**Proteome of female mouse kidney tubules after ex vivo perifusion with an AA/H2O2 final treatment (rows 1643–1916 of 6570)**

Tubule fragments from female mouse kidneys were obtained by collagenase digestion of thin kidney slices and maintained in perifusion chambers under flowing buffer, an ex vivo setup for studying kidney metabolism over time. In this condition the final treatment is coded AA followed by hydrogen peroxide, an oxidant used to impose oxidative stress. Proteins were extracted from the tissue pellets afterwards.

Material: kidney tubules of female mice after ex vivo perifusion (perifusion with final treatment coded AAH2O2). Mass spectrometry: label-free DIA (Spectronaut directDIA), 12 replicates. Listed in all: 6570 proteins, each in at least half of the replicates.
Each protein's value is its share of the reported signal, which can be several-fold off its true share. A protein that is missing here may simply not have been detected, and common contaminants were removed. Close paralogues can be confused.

| symbol | protein | amount (ppm) | found in |
| --- | --- | --- | --- |
| Gclc | Glutamate--cysteine ligase catalytic subunit | 59 | 12/12 |
| Cul1 | Cullin-1 | 59 | 12/12 |
| Ahcyl1 | S-adenosylhomocysteine hydrolase-like protein 1 | 59 | 12/12 |
| Emb | Embigin | 59 | 12/12 |
| Plec | Plectin | 59 | 12/12 |
| Ccdc25 | Coiled-coil domain-containing protein 25 | 59 | 12/12 |
| Eif3h | Eukaryotic translation initiation factor 3 subunit H | 59 | 12/12 |
| Asap2 | Arf-GAP with SH3 domain, ANK repeat and PH domain-containing protein 2 | 59 | 12/12 |
| Ndufaf2 | NADH dehydrogenase [ubiquinone] 1 alpha subcomplex assembly factor 2 | 59 | 12/12 |
| Mrpl13 | Large ribosomal subunit protein uL13m | 59 | 12/12 |
| Zmpste24 | CAAX prenyl protease 1 homolog | 59 | 12/12 |
| Dnajc11 | DnaJ homolog subfamily C member 11 | 59 | 12/12 |
| Emc4 | ER membrane protein complex subunit 4 | 58 | 12/12 |
| Slc67a1 | Solute carrier family 22 member 18 | 58 | 12/12 |
| Ldah | Lipid droplet-associated hydrolase | 58 | 12/12 |
| Ctsa | Lysosomal protective protein | 58 | 12/12 |
| Mybbp1a | Myb-binding protein 1A | 58 | 12/12 |
| Cisd2 | CDGSH iron-sulfur domain-containing protein 2 | 58 | 12/12 |
| Lamtor1 | Ragulator complex protein LAMTOR1 | 58 | 12/12 |
| Mrps9 | Small ribosomal subunit protein uS9m | 58 | 12/12 |
| Mep1b | Meprin A subunit beta | 58 | 12/12 |
| Sypl1 | Synaptophysin-like protein 1 | 58 | 12/12 |
| Dnajc19 | Mitochondrial import inner membrane translocase subunit TIM14 | 58 | 12/12 |
| Ostf1 | Osteoclast-stimulating factor 1 | 58 | 11/12 |
| Rdh14 | Retinol dehydrogenase 14 | 58 | 12/12 |
| Aldh16a1 | Aldehyde dehydrogenase family 16 member A1 | 58 | 12/12 |
| Sec22b | Vesicle-trafficking protein SEC22b | 58 | 12/12 |
| Dap3 | Small ribosomal subunit protein mS29 | 58 | 12/12 |
| Des | Desmin | 57 | 12/12 |
| Arl6ip5 | PRA1 family protein 3 | 57 | 12/12 |
| Entpd5 | Ectonucleoside triphosphate diphosphohydrolase 5 | 57 | 12/12 |
| Etf1 | Eukaryotic peptide chain release factor subunit 1 | 57 | 12/12 |
| Snx9 | Sorting nexin-9 | 57 | 12/12 |
| Slc22a6 | Solute carrier family 22 member 6 | 57 | 12/12 |
| Smarca5 | SWI/SNF-related matrix-associated actin-dependent regulator of chromatin subfamily A member 5 | 57 | 12/12 |
| Eif1a/Eif1ax | Eukaryotic translation initiation factor 1A | 57 | 12/12 |
| Sco2 | Protein SCO2 homolog, mitochondrial | 57 | 11/12 |
| Naa15 | N-alpha-acetyltransferase 15, NatA auxiliary subunit | 57 | 12/12 |
| Renbp | N-acylglucosamine 2-epimerase | 57 | 12/12 |
| Ggct | Gamma-glutamylcyclotransferase | 57 | 12/12 |
| Ilf3 | Interleukin enhancer-binding factor 3 | 57 | 12/12 |
| Galns | N-acetylgalactosamine-6-sulfatase | 57 | 12/12 |
| Gps1 | COP9 signalosome complex subunit 1 | 57 | 12/12 |
| Slc43a2 | Large neutral amino acids transporter small subunit 4 | 57 | 12/12 |
| Ap3b1 | AP-3 complex subunit beta-1 | 57 | 12/12 |
| Glrx3 | Glutaredoxin-3 | 57 | 12/12 |
| Sf3b1 | Splicing factor 3B subunit 1 | 57 | 12/12 |
| Tbrg4 | FAST kinase domain-containing protein 4 | 56 | 12/12 |
| Slc5a10 | Sodium/mannose cotransporter SLC5A10 | 56 | 11/12 |
| Mcts1 | Malignant T-cell-amplified sequence 1 | 56 | 11/12 |
| Apoe | Apolipoprotein E | 56 | 12/12 |
| Scrib | Protein scribble homolog | 56 | 12/12 |
| Myo1a | Unconventional myosin-Ia | 56 | 11/12 |
| Nckap1 | Nck-associated protein 1 | 56 | 12/12 |
| Mrps16 | Small ribosomal subunit protein bS16m | 56 | 12/12 |
| Slc9a3 | Sodium/hydrogen exchanger 3 | 56 | 12/12 |
| Eloc | Elongin-C | 56 | 12/12 |
| Cyb5r1 | NADH-cytochrome b5 reductase 1 | 56 | 12/12 |
| Rap1b | Ras-related protein Rap-1b | 56 | 12/12 |
| Dpp3 | Dipeptidyl peptidase 3 | 56 | 12/12 |
| Samd9l | Sterile alpha motif domain-containing protein 9-like | 56 | 12/12 |
| Tjp1 | Tight junction protein 1 | 55 | 12/12 |
| Clic5 | Chloride intracellular channel protein 5 | 55 | 12/12 |
| Rab11fip5 | Rab11 family-interacting protein 5 | 55 | 12/12 |
| Cops5 | COP9 signalosome complex subunit 5 | 55 | 11/12 |
| Tmt1a2 | Methyltransferase like 7A2 | 55 | 11/12 |
| Agk | Acylglycerol kinase, mitochondrial | 55 | 12/12 |
| Man1b1 | Endoplasmic reticulum mannosyl-oligosaccharide 1,2-alpha-mannosidase | 55 | 12/12 |
| Slc7a7 | Y+L amino acid transporter 1 | 55 | 11/12 |
| Trappc3 | Trafficking protein particle complex subunit 3 | 55 | 12/12 |
| Supv3l1 | ATP-dependent RNA helicase SUPV3L1, mitochondrial | 55 | 12/12 |
| Gtf3c4 | General transcription factor 3C polypeptide 4 | 55 | 12/12 |
| Nedd8 | Ubiquitin-like protein NEDD8 | 55 | 12/12 |
| Erlin1 | Erlin-1 | 55 | 12/12 |
| Galc | Galactocerebrosidase | 55 | 12/12 |
| Uqcc2 | Ubiquinol-cytochrome c reductase complex assembly factor 2 | 55 | 11/12 |
| Cask | Peripheral plasma membrane protein CASK | 55 | 12/12 |
| Pkp4 | Plakophilin-4 | 55 | 12/12 |
| Mrm3 | rRNA methyltransferase 3, mitochondrial | 55 | 12/12 |
| Ptcd3 | Small ribosomal subunit protein mS39 | 55 | 12/12 |
| Snrpb/Snrpn | Small nuclear ribonucleoprotein-associated protein B | 55 | 11/12 |
| Srp68 | Signal recognition particle subunit SRP68 | 55 | 12/12 |
| Mif | Macrophage migration inhibitory factor | 54 | 12/12 |
| Calu | Calumenin | 54 | 12/12 |
| Ganc | Neutral alpha-glucosidase C | 54 | 12/12 |
| Coro1c | Coronin-1C | 54 | 12/12 |
| Septin6 | Septin-6 | 54 | 12/12 |
| Galk2 | N-acetylgalactosamine kinase | 54 | 11/12 |
| Adck1 | AarF domain-containing protein kinase 1 | 54 | 12/12 |
| Eif4b | Eukaryotic translation initiation factor 4B | 54 | 12/12 |
| Larp4 | La-related protein 4 | 54 | 12/12 |
| Itpa | Inosine triphosphate pyrophosphatase | 54 | 12/12 |
| Hycc2 | Hyccin 2 | 54 | 12/12 |
| Dcakd | Dephospho-CoA kinase domain-containing protein | 54 | 12/12 |
| Nop56 | Nucleolar protein 56 | 54 | 12/12 |
| Psmd5 | 26S proteasome non-ATPase regulatory subunit 5 | 54 | 11/12 |
| Acot11 | Acyl-coenzyme A thioesterase 11 | 54 | 12/12 |
| Mrps27 | Small ribosomal subunit protein mS27 | 54 | 12/12 |
| Txnl1 | Thioredoxin-like protein 1 | 54 | 12/12 |
| U2af2 | Splicing factor U2AF 65 kDa subunit | 54 | 12/12 |
| Bola2 | BolA-like protein 2 | 54 | 12/12 |
| Vac14 | Protein VAC14 homolog | 54 | 12/12 |
| Rps15 | Small ribosomal subunit protein uS19 | 54 | 12/12 |
| Afg3l1 | Mitochondrial inner membrane m-AAA protease component AFG3L1 | 54 | 12/12 |
| Myo7b | Unconventional myosin-VIIb | 54 | 12/12 |
| Eif2s2 | Eukaryotic translation initiation factor 2 subunit 2 | 54 | 12/12 |
| Ndrg3 | Protein NDRG3 | 54 | 12/12 |
| Nono | Non-POU domain-containing octamer-binding protein | 54 | 12/12 |
| Atp13a1 | Endoplasmic reticulum transmembrane helix translocase | 54 | 12/12 |
| Mrps18b | Small ribosomal subunit protein mS40 | 53 | 12/12 |
| Purb | Transcriptional regulator protein Pur-beta | 53 | 12/12 |
| Rab17 | Ras-related protein Rab-17 | 53 | 12/12 |
| Mrps34 | Small ribosomal subunit protein mS34 | 53 | 11/12 |
| Mrps6 | Small ribosomal subunit protein bS6m | 53 | 12/12 |
| Dbn1 | Drebrin | 53 | 12/12 |
| Mrpl32 | Large ribosomal subunit protein bL32m | 53 | 12/12 |
| Kdm1a | Lysine-specific histone demethylase 1A | 53 | 11/12 |
| Eif3j1/Eif3j2 | Eukaryotic translation initiation factor 3 subunit J-A | 53 | 12/12 |
| Hdac6 | Protein deacetylase HDAC6 | 53 | 12/12 |
| U2af1 | Splicing factor U2AF 35 kDa subunit | 53 | 12/12 |
| Eif3b | Eukaryotic translation initiation factor 3 subunit B | 53 | 12/12 |
| Qki | KH domain-containing RNA-binding protein QKI | 53 | 12/12 |
| Ergic3 | Endoplasmic reticulum-Golgi intermediate compartment protein 3 | 53 | 12/12 |
| Capns1 | Calpain small subunit 1 | 53 | 12/12 |
| Aspa | Aspartoacylase | 53 | 12/12 |
| Pex10 | Peroxisome biogenesis factor 10 | 53 | 11/12 |
| Clcn5 | H(+)/Cl(-) exchange transporter 5 | 53 | 11/12 |
| Slc51b | Organic solute transporter subunit beta | 53 | 12/12 |
| Bloc1s2 | Biogenesis of lysosome-related organelles complex 1 subunit 2 | 53 | 12/12 |
| Acin1 | Apoptotic chromatin condensation inducer in the nucleus | 53 | 12/12 |
| Mta2 | Metastasis-associated protein MTA2 | 53 | 12/12 |
| Xpo7 | Exportin-7 | 53 | 12/12 |
| Fbp2 | Fructose-1,6-bisphosphatase isozyme 2 | 53 | 12/12 |
| Mrpl54 | Large ribosomal subunit protein mL54 | 53 | 12/12 |
| Bloc1s1 | Biogenesis of lysosome-related organelles complex 1 subunit 1 | 53 | 10/12 |
| Pdap1 | 28 kDa heat- and acid-stable phosphoprotein | 53 | 12/12 |
| Tf | Serotransferrin | 53 | 12/12 |
| G6pdx | Glucose-6-phosphate 1-dehydrogenase X | 53 | 12/12 |
| Dad1 | Dolichyl-diphosphooligosaccharide--protein glycosyltransferase subunit DAD1 | 53 | 12/12 |
| Ddx6 | Probable ATP-dependent RNA helicase DDX6 | 52 | 12/12 |
| Acp1 | Low molecular weight phosphotyrosine protein phosphatase | 52 | 11/12 |
| Abracl | Costars family protein ABRACL | 52 | 11/12 |
| Clmn | Calmin | 52 | 12/12 |
| Cdhr2 | Cadherin-related family member 2 | 52 | 12/12 |
| Epb41l5 | Band 4.1-like protein 5 | 52 | 12/12 |
| Ccs | Copper chaperone for superoxide dismutase | 52 | 12/12 |
| Ap2a1 | AP-2 complex subunit alpha-1 | 52 | 12/12 |
| Faf2 | FAS-associated factor 2 | 52 | 12/12 |
| Plscr1 | Phospholipid scramblase 1 | 52 | 12/12 |
| Mindy1 | Ubiquitin carboxyl-terminal hydrolase MINDY-1 | 52 | 12/12 |
| Mgst1 | Microsomal glutathione S-transferase 1 | 52 | 12/12 |
| Rps24 | Small ribosomal subunit protein eS24 | 52 | 12/12 |
| Raly | RNA-binding protein Raly | 52 | 12/12 |
| Eftud2 | 116 kDa U5 small nuclear ribonucleoprotein component | 52 | 12/12 |
| Atic | Bifunctional purine biosynthesis protein ATIC | 52 | 12/12 |
| Dtymk | Thymidylate kinase | 52 | 12/12 |
| Plxnb2 | Plexin-B2 | 52 | 12/12 |
| Rangap1 | Ran GTPase-activating protein 1 | 52 | 12/12 |
| Slc4a1 | Band 3 anion transport protein | 52 | 12/12 |
| Slc17a3 | Solute carrier family 17 (sodium phosphate), member 3 | 52 | 11/12 |
| Mat2a | S-adenosylmethionine synthase isoform type-2 | 52 | 12/12 |
| Nap1l4 | Nucleosome assembly protein 1-like 4 | 52 | 12/12 |
| Fam50a | Protein FAM50A | 52 | 12/12 |
| Gpm6a | Neuronal membrane glycoprotein M6-a | 52 | 12/12 |
| Mrpl58 | Large ribosomal subunit protein mL62 | 52 | 12/12 |
| Mrpl34 | Large ribosomal subunit protein bL34m | 51 | 12/12 |
| Dnase1 | Deoxyribonuclease-1 | 51 | 12/12 |
| Hacd2 | Very-long-chain (3R)-3-hydroxyacyl-CoA dehydratase 2 | 51 | 12/12 |
| Pcyox1 | Prenylcysteine oxidase 1 | 51 | 12/12 |
| Guk1 | Guanylate kinase | 51 | 12/12 |
| Adsl | Adenylosuccinate lyase | 51 | 12/12 |
| Arpin | Arpin | 51 | 12/12 |
| Trim28 | Transcription intermediary factor 1-beta | 51 | 12/12 |
| Xpnpep3 | Xaa-Pro aminopeptidase 3 | 51 | 12/12 |
| Mrpl46 | Large ribosomal subunit protein mL46 | 51 | 12/12 |
| Rbbp4 | Histone-binding protein RBBP4 | 51 | 12/12 |
| Alyref | THO complex subunit 4 | 51 | 12/12 |
| Dnaja2 | DnaJ homolog subfamily A member 2 | 51 | 12/12 |
| Ppil1 | Peptidyl-prolyl cis-trans isomerase-like 1 | 51 | 12/12 |
| Hars2 | Histidine--tRNA ligase, mitochondrial | 51 | 12/12 |
| Rab22a | Ras-related protein Rab-22A | 50 | 12/12 |
| Pafah2 | Platelet-activating factor acetylhydrolase 2, cytoplasmic | 50 | 12/12 |
| Tbcb | Tubulin-folding cofactor B | 50 | 12/12 |
| Dpys | Dihydropyrimidinase | 50 | 12/12 |
| Ermp1 | Endoplasmic reticulum metallopeptidase 1 | 50 | 12/12 |
| Mtres1 | Mitochondrial transcription rescue factor 1 | 50 | 12/12 |
| Mars1 | Methionine--tRNA ligase, cytoplasmic | 50 | 12/12 |
| Otud6b | Deubiquitinase OTUD6B | 50 | 12/12 |
| Gcat | 2-amino-3-ketobutyrate coenzyme A ligase, mitochondrial | 50 | 11/12 |
| Ist1 | IST1 homolog | 50 | 12/12 |
| Snx29 | Sorting nexin-29 | 50 | 12/12 |
| Slc5a1 | Sodium/glucose cotransporter 1 | 50 | 12/12 |
| Ube2i | SUMO-conjugating enzyme UBC9 | 50 | 12/12 |
| Sorbs2 | Sorbin and SH3 domain-containing protein 2 | 50 | 12/12 |
| Cpox | Oxygen-dependent coproporphyrinogen-III oxidase, mitochondrial | 50 | 12/12 |
| Cmtm4 | CKLF-like MARVEL transmembrane domain-containing protein 4 | 50 | 12/12 |
| Etfrf1 | Electron transfer flavoprotein regulatory factor 1 | 50 | 12/12 |
| Pdcd6 | Programmed cell death protein 6 | 50 | 11/12 |
| Cbs | Cystathionine beta-synthase | 50 | 12/12 |
| Epcam | Epithelial cell adhesion molecule | 50 | 12/12 |
| Klhdc7a | Kelch domain-containing protein 7A | 50 | 12/12 |
| Hs1bp3 | HCLS1-binding protein 3 | 50 | 12/12 |
| Eps8l2 | Epidermal growth factor receptor kinase substrate 8-like protein 2 | 50 | 12/12 |
| Tmed7 | Transmembrane p24 trafficking protein 7 | 50 | 12/12 |
| Aamdc | Mth938 domain-containing protein | 50 | 12/12 |
| Cox5a | Cytochrome c oxidase subunit 5A, mitochondrial | 50 | 12/12 |
| Ap1s1 | AP-1 complex subunit sigma-1A | 50 | 11/12 |
| Hgs | Hepatocyte growth factor-regulated tyrosine kinase substrate | 50 | 12/12 |
| Ncor2 | Nuclear receptor corepressor 2 | 49 | 11/12 |
| Fhl1 | Four and a half LIM domains protein 1 | 49 | 12/12 |
| Agfg1 | Arf-GAP domain and FG repeat-containing protein 1 | 49 | 12/12 |
| Dag1 | Dystroglycan 1 | 49 | 12/12 |
| Snx1 | Sorting nexin-1 | 49 | 12/12 |
| Surf4 | Surfeit locus protein 4 | 49 | 11/12 |
| Prkag1 | 5'-AMP-activated protein kinase subunit gamma-1 | 49 | 12/12 |
| Ruvbl2 | RuvB-like 2 | 49 | 12/12 |
| Tpt1 | Translationally-controlled tumor protein | 49 | 12/12 |
| Abcf2 | ATP-binding cassette sub-family F member 2 | 49 | 12/12 |
| Lrch3 | DISP complex protein LRCH3 | 49 | 11/12 |
| Spryd4 | SPRY domain-containing protein 4 | 49 | 12/12 |
| Rnpep | Aminopeptidase B | 49 | 12/12 |
| Cavin2 | Caveolae-associated protein 2 | 49 | 12/12 |
| Man1a1 | Mannosyl-oligosaccharide 1,2-alpha-mannosidase IA | 49 | 12/12 |
| Ogdhl | oxoglutarate dehydrogenase (succinyl-transferring) | 49 | 12/12 |
| Acot6 | Acyl-coenzyme A thioesterase 6 | 49 | 12/12 |
| Cav1 | Caveolin-1 | 49 | 12/12 |
| Fhl3 | Four and a half LIM domains protein 3 | 49 | 12/12 |
| Pym1 | Partner of Y14 and mago | 49 | 12/12 |
| Otub1 | Ubiquitin thioesterase OTUB1 | 49 | 12/12 |
| Sgpp1 | Sphingosine-1-phosphate phosphatase 1 | 49 | 12/12 |
| Dbi | Acyl-CoA-binding protein | 49 | 12/12 |
| A1cf | APOBEC1 complementation factor | 49 | 12/12 |
| Prkacb | cAMP-dependent protein kinase catalytic subunit beta | 49 | 12/12 |
| Dek | Protein DEK | 48 | 12/12 |
| Anxa3 | Annexin A3 | 48 | 12/12 |
| Foxred1 | FAD-dependent oxidoreductase domain-containing protein 1 | 48 | 12/12 |
| Sf3b3 | Splicing factor 3B subunit 3 | 48 | 12/12 |
| Tpmt | Thiopurine S-methyltransferase | 48 | 12/12 |
| Psmb8 | Proteasome subunit beta type-8 | 48 | 12/12 |
| Tmlhe | Trimethyllysine dioxygenase, mitochondrial | 48 | 12/12 |
| Flnc | Filamin-C | 48 | 11/12 |
| Hnrnpul1 | Heterogeneous nuclear ribonucleoprotein U-like protein 1 | 48 | 12/12 |
| Rabac1 | Prenylated Rab acceptor protein 1 | 48 | 12/12 |
| Timm17b | Mitochondrial import inner membrane translocase subunit Tim17-B | 48 | 12/12 |
| Plscr2 | Phospholipid scramblase 2 | 48 | 12/12 |
| Ptdss2 | Phosphatidylserine synthase 2 | 48 | 11/12 |
| Nid2 | Nidogen-2 | 48 | 12/12 |
| Maip1 | m-AAA protease-interacting protein 1, mitochondrial | 48 | 12/12 |
| Ola1 | Obg-like ATPase 1 | 48 | 12/12 |
| Abcc4 | ATP-binding cassette sub-family C member 4 | 48 | 12/12 |
| Slc12a7 | Solute carrier family 12 member 7 | 48 | 12/12 |
| Col4a1 | Collagen alpha-1(IV) chain | 48 | 12/12 |
| Banf1 | Barrier-to-autointegration factor | 48 | 12/12 |
| Slc16a7 | Monocarboxylate transporter 2 | 48 | 12/12 |
| Mmab | Corrinoid adenosyltransferase MMAB | 48 | 12/12 |
| Htra2 | Serine protease HTRA2, mitochondrial | 48 | 12/12 |
| Bckdk | Branched-chain alpha-ketoacid dehydrogenase kinase | 47 | 12/12 |
| Cmas | N-acylneuraminate cytidylyltransferase | 47 | 12/12 |
| Chmp2b | Charged multivesicular body protein 2b | 47 | 12/12 |
| Itpr2 | Inositol 1,4,5-trisphosphate-gated calcium channel ITPR2 | 47 | 12/12 |
| Mrpl41 | Large ribosomal subunit protein mL41 | 47 | 12/12 |
| Rab1a | Ras-related protein Rab-1A | 47 | 12/12 |
| Mri1 | Methylthioribose-1-phosphate isomerase | 47 | 12/12 |
| Scrn2 | Secernin-2 | 47 | 12/12 |
| Appl1 | DCC-interacting protein 13-alpha | 47 | 12/12 |
| Pfdn6 | Prefoldin subunit 6 | 47 | 12/12 |
| Ehd2 | EH domain-containing protein 2 | 47 | 12/12 |
| Emc8 | ER membrane protein complex subunit 8 | 47 | 12/12 |
| Dhrs7 | Dehydrogenase/reductase SDR family member 7 | 47 | 12/12 |
| Smarcc2 | SWI/SNF complex subunit SMARCC2 | 47 | 12/12 |
| Sf3a1 | Splicing factor 3A subunit 1 | 47 | 12/12 |
| Efhd1 | EF-hand domain-containing protein D1 | 47 | 12/12 |
| Prxl2b | Prostamide/prostaglandin F synthase | 47 | 12/12 |
| Ces1e | Carboxylesterase 1E | 47 | 12/12 |